# Mus musculus Nabp2 (SOSS complex subunit B1)

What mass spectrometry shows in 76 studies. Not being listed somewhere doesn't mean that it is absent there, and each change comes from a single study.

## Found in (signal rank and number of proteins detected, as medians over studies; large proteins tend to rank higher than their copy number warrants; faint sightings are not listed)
spinal cord stem cell cultures: #2000 of 7700 (1 study)
NSC-34 cells: #2200 of 6300 (1 study)
adipose tissue: #2300 of 6500 (1 study)
intestinal epithelial cells: #2600 of 7300 (1 study)
immortalized bone marrow-derived macrophages: #2500 of 6300 (1 study)
mIMCD-3 cells: #2300 of 5100 (2 studies, 2000 to 2600)
RAW264.7 cells: #2700 of 6200 (1 study)
pancreatic epithelial cells: #2500 of 5400 (1 study)
J774A.1 cells: #2800 of 5900 (1 study)
BMA3.1A7 cells: #2800 of 5500 (1 study)
neocortex: #2700 of 5100 (1 study)
Th17 cells: #3000 of 6000 (1 study)
N9 microglia: #3100 of 6300 (1 study)
IMG microglial cells: #3300 of 7300 (1 study)
glomerulus: #3500 of 7400 (2 studies, 2400 to 4600)
embryonic stem cells: #3000 of 5000 (6 studies, 380 to 4100)
T cells: #3600 of 7400 (1 study)
CD4+ T cells: #3300 of 5900 (4 studies, 990 to 4100)
quadriceps muscle: #2800 of 4000 (1 study)
lung tumor: #3300 of 5500 (1 study)
MIN6 cells: #4100 of 8300 (1 study)
retinal progenitor cells: #3100 of 4700 (1 study)
CD8+ T cells: #4000 of 7500 (2 studies, 3300 to 4600)
primary myoblasts: #3600 of 6000 (1 study)
BV-2 cells: #3900 of 7100 (2 studies, 2900 to 4800)
marginal zone B cells: #3300 of 4900 (1 study)
splenic marginal zone B cells: #3300 of 4900 (1 study)
neural progenitor cells: #3800 of 6300 (1 study)
cortical astrocytes: #3900 of 6500 (1 study)
pancreatic cancer cells: #4200 of 7100 (1 study)
cancer-associated fibroblasts: #3700 of 5500 (1 study)
thoracic aorta: #4400 of 7900 (1 study)
microglia: #4300 of 7400 (3 studies, 2300 to 4400)
B cells: #4300 of 7100 (2 studies, 3900 to 4700)
somites: #4400 of 7500 (1 study)
Hepa 1-6 cells: #4500 of 7800 (1 study)
skin fibroblasts: #3800 of 5400 (1 study)
colon: #5100 of 9400 (2 studies, 4400 to 5700)
ovary: #4700 of 7900 (1 study)
anterior presomitic mesoderm: #4600 of 7500 (1 study)
embryonic fibroblasts: #4400 of 6700 (6 studies, 580 to 5300)
cerebral cortex: #4300 of 6600 (1 study)
hippocampus: #4700 of 7500 (2 studies, 4200 to 5100)
intestine: #4800 of 8000 (1 study)
posterior presomitic mesoderm: #4700 of 7400 (1 study)
liver: #4800 of 7700 (4 studies, 4100 to 6300)
spinal cord macrophages: #5200 of 8400 (1 study)
spleen: #5000 of 7500 (3 studies, 4000 to 5100)
lung: #5500 of 9100 (3 studies, 4400 to 6100)
kidney: #5700 of 9400 (2 studies, 4800 to 6700)
striatum: #5300 of 7700 (2 studies, 4500 to 6100)
brain: #6000 of 9700 (2 studies)
blood progenitor cells: #5600 of 8300 (1 study)
kidney glomerulus: #5900 of 8800 (1 study)
primary neurons: #6100 of 9200 (1 study)

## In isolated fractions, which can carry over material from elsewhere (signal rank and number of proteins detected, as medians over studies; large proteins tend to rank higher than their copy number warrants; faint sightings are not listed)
retina outer nuclear layer, outer nuclear layer: #370 of 3200 (1 study)
retina photoreceptor segments, photoreceptor segments: #380 of 3000 (1 study)
brain microvessels, microvascular fragments: #1200 of 9100 (1 study)
embryonic stem cells, nucleus: #800 of 3100 (1 study)

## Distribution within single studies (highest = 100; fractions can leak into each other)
microglia 100, BV-2 cells 13, cultured microglia 7

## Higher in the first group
anti-CD40 + IL-4 (40 h) vs naive, in B cells purified from lymph nodes of adult C57BL/6 mice: 2.1-fold (n=3)
anti-IgM + anti-CD40 + IL-4 (40 h) vs naive, in B cells purified from lymph nodes of adult C57BL/6 mice: 2.5-fold (n=3)
anti-IgM + IL-4 (40 h) vs naive, in B cells purified from lymph nodes of adult C57BL/6 mice: 3.6-fold (n=3)
CD3/CD28 stimulation for 48 h vs not stimulated, Foxk1 knockout, in CD8+ T cells from wild-type mice: 2.7-fold (n=4)
96 h vs 0 h, in mouse embryonic stem cell-derived gastruloids: 1.7-fold (n=3)
ethanol vs untreated, in Bbs4 knockout cells, in mouse kidney medullary (KM) cells: quantified only in Bbs4 KO EtOH (n=3)
zileuton vs vehicle gel, both with imiquimod, in back skin of adult mice: 1.7-fold (n=6)

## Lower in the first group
activated vs naive, in primary B cells from mouse lymph nodes: 1.9-fold (n=3)
LPS and IL-4 (24 h) vs naive, in CD19+ B cells sorted from lymph nodes of adult C57BL/6 mice: 1.7-fold (n=3)
imiquimod with vehicle gel vs vehicle gel only, in back skin of adult mice: 1.6-fold (n=6)
hypoxia vs normoxia, wild type, in murine T cells: 1.5-fold (n=4)